## Macaca mulatta SGCE, Epsilon-sarcoglycan

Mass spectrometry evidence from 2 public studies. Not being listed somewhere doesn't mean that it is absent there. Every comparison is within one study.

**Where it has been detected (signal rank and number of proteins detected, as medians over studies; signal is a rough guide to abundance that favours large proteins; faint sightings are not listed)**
* carotid artery; #880 of 4500 (1 study)
* aortic arch; #970 of 4800 (1 study)
* cerebrospinal fluid; #470 of 750 (1 study)
* femoral artery; #1400 of 3500 (1 study)
* uterus; #1700 of 4800 (1 study)
* femoral vein; #1400 of 3300 (1 study)
* cecum; #2200 of 6500 (1 study)
* fallopian tube; #2200 of 6400 (1 study)
* lung; #2300 of 6200 (1 study)
* ileocecum; #2300 of 5300 (1 study)
* heart; #2000 of 3300 (1 study)
* ovary; #2400 of 4400 (1 study)
* stomach; #3000 of 6600 (1 study)
* pituitary gland; #3400 of 7200 (1 study)
* spleen; #3400 of 6400 (1 study)
* duodenum; #3600 of 5900 (1 study)
* skin of back; #3400 of 5300 (1 study)
* adrenal gland; #4300 of 7100 (1 study)

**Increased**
* elderly (23-27 years) vs juvenile (3 years), in ovary of female rhesus macaques: 1.8-fold (n=4)